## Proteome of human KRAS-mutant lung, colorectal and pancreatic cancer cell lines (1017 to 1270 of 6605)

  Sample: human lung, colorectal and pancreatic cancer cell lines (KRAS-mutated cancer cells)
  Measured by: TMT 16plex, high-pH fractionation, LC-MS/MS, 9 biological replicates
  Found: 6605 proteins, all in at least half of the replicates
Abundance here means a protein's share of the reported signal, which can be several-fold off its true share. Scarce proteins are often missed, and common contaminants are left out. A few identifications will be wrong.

| gene | accession | protein | amount (ppm) |
| --- | --- | --- | --- |
| HMBS | P08397 | Porphobilinogen deaminase | 250 |
| NT5C3A | Q9H0P0 | Cytosolic 5'-nucleotidase 3A | 250 |
| GTF3C1 | Q12789 | General transcription factor 3C polypeptide 1 | 250 |
| FHOD1 | Q9Y613 | FH1/FH2 domain-containing protein 1 | 250 |
| CMBL | Q96DG6 | Carboxymethylenebutenolidase homolog | 250 |
| RPL26 | P61254 | Large ribosomal subunit protein uL24 | 250 |
| RBMX | P38159 | RNA-binding motif protein, X chromosome | 250 |
| HEXB | P07686 | Beta-hexosaminidase subunit beta | 250 |
| PPME1 | Q9Y570 | Protein phosphatase methylesterase 1 | 250 |
| CIRBP | Q14011 | Cold-inducible RNA-binding protein | 250 |
| GYS1 | P13807 | Glycogen [starch] synthase, muscle | 250 |
| PSMB6 | P28072 | Proteasome subunit beta type-6 | 250 |
| NMT1 | P30419 | Glycylpeptide N-tetradecanoyltransferase 1 | 250 |
| LYPLA2 | O95372 | Acyl-protein thioesterase 2 | 250 |
| POP1 | Q99575 | Ribonucleases P/MRP protein subunit POP1 | 250 |
| SART3 | Q15020 | Spliceosome associated factor 3, U4/U6 recycling protein | 250 |
| KIF4A | O95239 | Chromosome-associated kinesin KIF4A | 250 |
| RPS16 | P62249 | Small ribosomal subunit protein uS9 | 250 |
| PDS5B | Q9NTI5 | Sister chromatid cohesion protein PDS5 homolog B | 250 |
| PDLIM1 | O00151 | PDZ and LIM domain protein 1 | 250 |
| SEC23IP | Q9Y6Y8 | SEC23-interacting protein | 250 |
| PCK2 | Q16822 | Phosphoenolpyruvate carboxykinase [GTP], mitochondrial | 250 |
| IGF2R | P11717 | Cation-independent mannose-6-phosphate receptor | 250 |
| NDUFS2 | O75306 | NADH dehydrogenase [ubiquinone] iron-sulfur protein 2, mitochondrial | 250 |
| OXSR1 | O95747 | Serine/threonine-protein kinase OSR1 | 250 |
| ACOT7 | O00154 | Cytosolic acyl coenzyme A thioester hydrolase | 250 |
| ACAD9 | Q9H845 | Complex I assembly factor ACAD9, mitochondrial | 250 |
| HERC4 | Q5GLZ8 | Probable E3 ubiquitin-protein ligase HERC4 | 250 |
| PRMT3 | O60678 | Protein arginine N-methyltransferase 3 | 250 |
| TBC1D15 | Q8TC07 | TBC1 domain family member 15 | 250 |
| FKBP2 | P26885 | Peptidyl-prolyl cis-trans isomerase FKBP2 | 250 |
| SPRYD3 | Q8NCJ5 | SPRY domain-containing protein 3 | 250 |
| MRPL44 | Q9H9J2 | Large ribosomal subunit protein mL44 | 250 |
| PCBP2 | Q15366 | Poly(rC)-binding protein 2 | 250 |
| SKIC2 | Q15477 | Superkiller complex protein 2 | 250 |
| RPL27 | P61353 | Large ribosomal subunit protein eL27 | 250 |
| DYNC1LI1 | Q9Y6G9 | Cytoplasmic dynein 1 light intermediate chain 1 | 250 |
| SVIL | O95425 | Supervillin | 250 |
| MYO9B | Q13459 | Unconventional myosin-IXb | 250 |
| DLGAP5 | Q15398 | Disks large-associated protein 5 | 250 |
| SQOR | Q9Y6N5 | Sulfide:quinone oxidoreductase, mitochondrial | 250 |
| NDUFV2 | P19404 | NADH dehydrogenase [ubiquinone] flavoprotein 2, mitochondrial | 250 |
| KRR1 | Q13601 | KRR1 small subunit processome component homolog | 250 |
| EED | O75530 | Polycomb protein EED | 250 |
| DRG2 | P55039 | Developmentally-regulated GTP-binding protein 2 | 250 |
| S100A4 | P26447 | Protein S100-A4 | 250 |
| SEC24C | P53992 | Protein transport protein Sec24C | 240 |
| PAPOLA | P51003 | Poly(A) polymerase alpha | 240 |
| UBE2O | Q9C0C9 | (E3-independent) E2 ubiquitin-conjugating enzyme | 240 |
| RBM17 | Q96I25 | Splicing factor 45 | 240 |
| ARHGAP1 | Q07960 | Rho GTPase-activating protein 1 | 240 |
| RAI14 | Q9P0K7 | Ankycorbin | 240 |
| CUL5 | Q93034 | Cullin-5 | 240 |
| CRNKL1 | Q9BZJ0 | Crooked neck-like protein 1 | 240 |
| SRI | P30626 | Sorcin | 240 |
| AIMP2 | Q13155 | Aminoacyl tRNA synthase complex-interacting multifunctional protein 2 | 240 |
| RSU1 | Q15404 | Ras suppressor protein 1 | 240 |
| NUP210 | Q8TEM1 | Nuclear pore membrane glycoprotein 210 | 240 |
| ARHGAP18 | Q8N392 | Rho GTPase-activating protein 18 | 240 |
| CPNE1 | Q99829 | Copine-1 | 240 |
| CSNK2A2 | P19784 | Casein kinase II subunit alpha' | 240 |
| DOCK5 | Q9H7D0 | Dedicator of cytokinesis protein 5 | 240 |
| NCAPH | Q15003 | Condensin complex subunit 2 | 240 |
| NUP188 | Q5SRE5 | Nucleoporin NUP188 | 240 |
| IGF2BP2 | Q9Y6M1 | Insulin-like growth factor 2 mRNA-binding protein 2 | 240 |
| SBDS | Q9Y3A5 | Ribosome maturation protein SBDS | 240 |
| KLC1 | Q07866 | Kinesin light chain 1 | 240 |
| MRPS22 | P82650 | Small ribosomal subunit protein mS22 | 240 |
| DBNL | Q9UJU6 | Drebrin-like protein | 240 |
| PELP1 | Q8IZL8 | Proline-, glutamic acid- and leucine-rich protein 1 | 240 |
| TK1 | P04183 | Thymidine kinase, cytosolic | 240 |
| PSIP1 | O75475 | PC4 and SFRS1-interacting protein | 240 |
| RNF40 | O75150 | E3 ubiquitin-protein ligase BRE1B | 240 |
| PRP4K | Q13523 | Serine/threonine-protein kinase PRP4 homolog | 240 |
| CCDC124 | Q96CT7 | Coiled-coil domain-containing protein 124 | 240 |
| EIF6 | P56537 | Eukaryotic translation initiation factor 6 | 240 |
| APRT | P07741 | Adenine phosphoribosyltransferase | 240 |
| SH3GLB2 | Q9NR46 | Endophilin-B2 | 240 |
| RPL32 | P62910 | Large ribosomal subunit protein eL32 | 240 |
| SDF4 | Q9BRK5 | 45 kDa calcium-binding protein | 240 |
| SWAP70 | Q9UH65 | Switch-associated protein 70 | 240 |
| PTCD3 | Q96EY7 | Small ribosomal subunit protein mS39 | 240 |
| AP2A2 | O94973 | AP-2 complex subunit alpha-2 | 240 |
| ALCAM | Q13740 | CD166 antigen | 240 |
| METAP2 | P50579 | Methionine aminopeptidase 2 | 240 |
| SNW1 | Q13573 | SNW domain-containing protein 1 | 240 |
| PWP2 | Q15269 | Periodic tryptophan protein 2 homolog | 240 |
| RPS24 | P62847 | Small ribosomal subunit protein eS24 | 240 |
| PAF1 | Q8N7H5 | RNA polymerase II-associated factor 1 homolog | 240 |
| ADSL | P30566 | Adenylosuccinate lyase | 240 |
| RPRD2 | Q5VT52 | Regulation of nuclear pre-mRNA domain-containing protein 2 | 240 |
| MIA3 | Q5JRA6 | Transport and Golgi organization protein 1 homolog | 240 |
| MAPK1 | P28482 | Mitogen-activated protein kinase 1 | 240 |
| GLUD1 | P00367 | Glutamate dehydrogenase 1, mitochondrial | 240 |
| BSG | P35613 | Basigin | 240 |
| DNAJB11 | Q9UBS4 | DnaJ homolog subfamily B member 11 | 240 |
| RSF1 | Q96T23 | Remodeling and spacing factor 1 | 240 |
| GNL2 | Q13823 | Nucleolar GTP-binding protein 2 | 240 |
| HNRNPDL | O14979 | Heterogeneous nuclear ribonucleoprotein D-like | 240 |
| PSMB1 | P20618 | Proteasome subunit beta type-1 | 230 |
| ATP5PO | P48047 | ATP synthase peripheral stalk subunit OSCP, mitochondrial | 230 |
| WDR3 | Q9UNX4 | WD repeat-containing protein 3 | 230 |
| NOP16 | Q9Y3C1 | Nucleolar protein 16 | 230 |
| KDM3B | Q7LBC6 | Lysine-specific demethylase 3B | 230 |
| FKBP9 | O95302 | Peptidyl-prolyl cis-trans isomerase FKBP9 | 230 |
| RAB3GAP2 | Q9H2M9 | Rab3 GTPase-activating protein non-catalytic subunit | 230 |
| NXF1 | Q9UBU9 | Nuclear RNA export factor 1 | 230 |
| EFHD2 | Q96C19 | EF-hand domain-containing protein D2 | 230 |
| RTF1 | Q92541 | RNA polymerase-associated protein RTF1 homolog | 230 |
| NSFL1C | Q9UNZ2 | NSFL1 cofactor p47 | 230 |
| UBE2I | P63279 | SUMO-conjugating enzyme UBC9 | 230 |
| ZMPSTE24 | O75844 | CAAX prenyl protease 1 homolog | 230 |
| VPS13C | Q709C8 | Intermembrane lipid transfer protein VPS13C | 230 |
| FAM98B | Q52LJ0 | Protein FAM98B | 230 |
| HMGB3 | O15347 | High mobility group protein B3 | 230 |
| SPR | P35270 | Sepiapterin reductase | 230 |
| SRSF3 | P84103 | Serine/arginine-rich splicing factor 3 | 230 |
| TNS3 | Q68CZ2 | Tensin-3 | 230 |
| EXOC4 | Q96A65 | Exocyst complex component 4 | 230 |
| PXN | P49023 | Paxillin | 230 |
| L1RE1 | Q9UN81 | LINE-1 retrotransposable element ORF1 protein | 230 |
| GAPVD1 | Q14C86 | GTPase-activating protein and VPS9 domain-containing protein 1 | 230 |
| PARD3 | Q8TEW0 | Partitioning defective 3 homolog | 230 |
| PUS1 | Q9Y606 | Pseudouridylate synthase 1 homolog | 230 |
| SRP9 | P49458 | Signal recognition particle 9 kDa protein | 230 |
| AP1M1 | Q9BXS5 | AP-1 complex subunit mu-1 | 230 |
| ARHGDIA | P52565 | Rho GDP-dissociation inhibitor 1 | 230 |
| PGM3 | O95394 | Phosphoacetylglucosamine mutase | 230 |
| NUFIP2 | Q7Z417 | FMR1-interacting protein NUFIP2 | 230 |
| DOCK7 | Q96N67 | Dedicator of cytokinesis protein 7 | 230 |
| SLK | Q9H2G2 | STE20-like serine/threonine-protein kinase | 230 |
| CAPG | P40121 | Macrophage-capping protein | 230 |
| WDR43 | Q15061 | WD repeat-containing protein 43 | 230 |
| DHX8 | Q14562 | ATP-dependent RNA helicase DHX8 | 230 |
| RPL14 | P50914 | Large ribosomal subunit protein eL14 | 230 |
| UBA3 | Q8TBC4 | NEDD8-activating enzyme E1 catalytic subunit | 230 |
| TAF15 | Q92804 | TATA-binding protein-associated factor 2N | 230 |
| SRSF11 | Q05519 | Serine/arginine-rich splicing factor 11 | 230 |
| AP2M1 | Q96CW1 | AP-2 complex subunit mu | 230 |
| UACA | Q9BZF9 | Uveal autoantigen with coiled-coil domains and ankyrin repeats | 230 |
| TP53BP1 | Q12888 | TP53-binding protein 1 | 230 |
| NIFK | Q9BYG3 | MKI67 FHA domain-interacting nucleolar phosphoprotein | 230 |
| SFN | P31947 | 14-3-3 protein sigma | 230 |
| NUP153 | P49790 | Nuclear pore complex protein Nup153 | 230 |
| RFC2 | P35250 | Replication factor C subunit 2 | 230 |
| ESD | P10768 | S-formylglutathione hydrolase | 230 |
| EXOC1 | Q9NV70 | Exocyst complex component 1 | 230 |
| PGLS | O95336 | 6-phosphogluconolactonase | 230 |
| STT3A | P46977 | Dolichyl-diphosphooligosaccharide--protein glycosyltransferase subunit STT3A | 230 |
| RNF20 | Q5VTR2 | E3 ubiquitin-protein ligase BRE1A | 230 |
| SGTA | O43765 | Small glutamine-rich tetratricopeptide repeat-containing protein alpha | 230 |
| HMGA1 | P17096 | High mobility group protein HMG-I/HMG-Y | 230 |
| SNRPD2 | P62316 | Small nuclear ribonucleoprotein Sm D2 | 230 |
| TMX3 | Q96JJ7 | Protein disulfide-isomerase TMX3 | 230 |
| BIRC6 | Q9NR09 | Dual E2 ubiquitin-conjugating enzyme/E3 ubiquitin-protein ligase BIRC6 | 230 |
| CPT2 | P23786 | Carnitine O-palmitoyltransferase 2, mitochondrial | 230 |
| SPATS2L | Q9NUQ6 | SPATS2-like protein | 230 |
| DDAH1 | O94760 | N(G),N(G)-dimethylarginine dimethylaminohydrolase 1 | 230 |
| IK | Q13123 | Protein Red | 230 |
| H1-0 | P07305 | Histone H1.0 | 220 |
| PTGES3 | Q15185 | Prostaglandin E synthase 3 | 220 |
| TMEM43 | Q9BTV4 | Transmembrane protein 43 | 220 |
| ZW10 | O43264 | Centromere/kinetochore protein zw10 homolog | 220 |
| CSNK1A1 | P48729 | Casein kinase I isoform alpha | 220 |
| TWF2 | Q6IBS0 | Twinfilin-2 | 220 |
| FDXR | P22570 | NADPH:adrenodoxin oxidoreductase, mitochondrial | 220 |
| CHORDC1 | Q9UHD1 | Cysteine and histidine-rich domain-containing protein 1 | 220 |
| GSR | P00390 | Glutathione reductase, mitochondrial | 220 |
| TECR | Q9NZ01 | Very-long-chain enoyl-CoA reductase | 220 |
| PHLDB2 | Q86SQ0 | Pleckstrin homology-like domain family B member 2 | 220 |
| PSMD8 | P48556 | 26S proteasome non-ATPase regulatory subunit 8 | 220 |
| PRPSAP1 | Q14558 | Phosphoribosyl pyrophosphate synthase-associated protein 1 | 220 |
| PKN2 | Q16513 | Serine/threonine-protein kinase N2 | 220 |
| FANCI | Q9NVI1 | Fanconi anemia group I protein | 220 |
| ELP1 | O95163 | Elongator complex protein 1 | 220 |
| CD44 | P16070 | CD44 antigen | 220 |
| CLINT1 | Q14677 | Clathrin interactor 1 | 220 |
| BCAR1 | P56945 | Breast cancer anti-estrogen resistance protein 1 | 220 |
| UBE2S | Q16763 | Ubiquitin-conjugating enzyme E2 S | 220 |
| ANXA7 | P20073 | Annexin A7 | 220 |
| RPS14 | P62263 | Small ribosomal subunit protein uS11 | 220 |
| WAPL | Q7Z5K2 | Wings apart-like protein homolog | 220 |
| PHGDH | O43175 | D-3-phosphoglycerate dehydrogenase | 220 |
| EEF1A2 | Q05639 | Elongation factor 1-alpha 2 | 220 |
| AATF | Q9NY61 | Protein AATF | 220 |
| TRIO | O75962 | Triple functional domain protein | 220 |
| RPS8 | P62241 | Small ribosomal subunit protein eS8 | 220 |
| MRPL11 | Q9Y3B7 | Large ribosomal subunit protein uL11m | 220 |
| U2SURP | O15042 | U2 snRNP-associated SURP motif-containing protein | 220 |
| GRWD1 | Q9BQ67 | Glutamate-rich WD repeat-containing protein 1 | 220 |
| LMAN1 | P49257 | Protein ERGIC-53 | 220 |
| GNAS | P63092 | Guanine nucleotide-binding protein G(s) subunit alpha isoforms short | 220 |
| ATP13A1 | Q9HD20 | Endoplasmic reticulum transmembrane helix translocase | 220 |
| PPWD1 | Q96BP3 | Peptidylprolyl isomerase domain and WD repeat-containing protein 1 | 220 |
| EPS15 | P42566 | Epidermal growth factor receptor substrate 15 | 220 |
| LAMB1 | P07942 | Laminin subunit beta-1 | 220 |
| NCSTN | Q92542 | Nicastrin | 220 |
| CPT1A | P50416 | Carnitine O-palmitoyltransferase 1, liver isoform | 220 |
| RPL13 | P26373 | Large ribosomal subunit protein eL13 | 220 |
| ZYX | Q15942 | Zyxin | 220 |
| ATP6V1E1 | P36543 | V-type proton ATPase subunit E 1 | 220 |
| NUDT21 | O43809 | Cleavage and polyadenylation specificity factor subunit 5 | 220 |
| SUCLA2 | Q9P2R7 | Succinate--CoA ligase [ADP-forming] subunit beta, mitochondrial | 220 |
| EPS8L2 | Q9H6S3 | Epidermal growth factor receptor kinase substrate 8-like protein 2 | 220 |
| COX4I1 | P13073 | Cytochrome c oxidase subunit 4 isoform 1, mitochondrial | 220 |
| ACSL3 | O95573 | Fatty acid CoA ligase Acsl3 | 220 |
| PAFAH1B2 | P68402 | Platelet-activating factor acetylhydrolase IB subunit alpha2 | 220 |
| RPL31 | P62899 | Large ribosomal subunit protein eL31 | 220 |
| DDX56 | Q9NY93 | Probable ATP-dependent RNA helicase DDX56 | 220 |
| PPIF | P30405 | Peptidyl-prolyl cis-trans isomerase F, mitochondrial | 220 |
| PTPA | Q15257 | Serine/threonine-protein phosphatase 2A activator | 220 |
| ACSL4 | O60488 | Long-chain-fatty-acid--CoA ligase 4 | 220 |
| ZC3H15 | Q8WU90 | Zinc finger CCCH domain-containing protein 15 | 220 |
| HGS | O14964 | Hepatocyte growth factor-regulated tyrosine kinase substrate | 220 |
| MRPS34 | P82930 | Small ribosomal subunit protein mS34 | 220 |
| SH3GL1 | Q99961 | Endophilin-A2 | 220 |
| GOLGA2 | Q08379 | Golgin subfamily A member 2 | 220 |
| PLAA | Q9Y263 | Phospholipase A-2-activating protein | 220 |
| RMDN1 | Q96DB5 | Regulator of microtubule dynamics protein 1 | 220 |
| PRDX4 | Q13162 | Peroxiredoxin-4 | 220 |
| CCAR1 | Q8IX12 | Cell division cycle and apoptosis regulator protein 1 | 220 |
| GCLC | P48506 | Glutamate--cysteine ligase catalytic subunit | 220 |
| EIF3J | O75822 | Eukaryotic translation initiation factor 3 subunit J | 210 |
| UTP18 | Q9Y5J1 | U3 small nucleolar RNA-associated protein 18 homolog | 210 |
| EVPL | Q92817 | Envoplakin | 210 |
| CUTA | O60888 | Protein CutA | 210 |
| NF2 | P35240 | Merlin | 210 |
| MRPS31 | Q92665 | Small ribosomal subunit protein mS31 | 210 |
| CASP8 | Q14790 | Caspase-8 | 210 |
| PTPN12 | Q05209 | Tyrosine-protein phosphatase non-receptor type 12 | 210 |
| GPKOW | Q92917 | G-patch domain and KOW motifs-containing protein | 210 |
| BAG3 | O95817 | BAG family molecular chaperone regulator 3 | 210 |
| BICD2 | Q8TD16 | Protein bicaudal D homolog 2 | 210 |
| MRE11 | P49959 | Double-strand break repair protein MRE11 | 210 |
| AK4 | P27144 | Adenylate kinase 4, mitochondrial | 210 |
| CIAPIN1 | Q6FI81 | Anamorsin | 210 |
| SF1 | Q15637 | Splicing factor 1 | 210 |
| RPL21 | P46778 | Large ribosomal subunit protein eL21 | 210 |
| PLXNB2 | O15031 | Plexin-B2 | 210 |
| TMED2 | Q15363 | Transmembrane emp24 domain-containing protein 2 | 210 |
| DPP9 | Q86TI2 | Dipeptidyl peptidase 9 | 210 |
| FAM3C | Q92520 | Protein FAM3C | 210 |
| VASP | P50552 | Vasodilator-stimulated phosphoprotein | 210 |
| CNPY2 | Q9Y2B0 | Protein canopy homolog 2 | 210 |
| DHX29 | Q7Z478 | ATP-dependent RNA helicase DHX29 | 210 |
| SIN3A | Q96ST3 | Paired amphipathic helix protein Sin3a | 210 |
| MRPS27 | Q92552 | Small ribosomal subunit protein mS27 | 210 |
| PES1 | O00541 | Pescadillo homolog | 210 |
| WDR36 | Q8NI36 | WD repeat-containing protein 36 | 210 |
| DFFA | O00273 | DNA fragmentation factor subunit alpha | 210 |
| PMM2 | O15305 | Phosphomannomutase 2 | 210 |
| FLOT1 | O75955 | Flotillin-1 | 210 |
| GRHPR | Q9UBQ7 | Glyoxylate reductase/hydroxypyruvate reductase | 210 |
| SMARCC2 | Q8TAQ2 | SWI/SNF complex subunit SMARCC2 | 210 |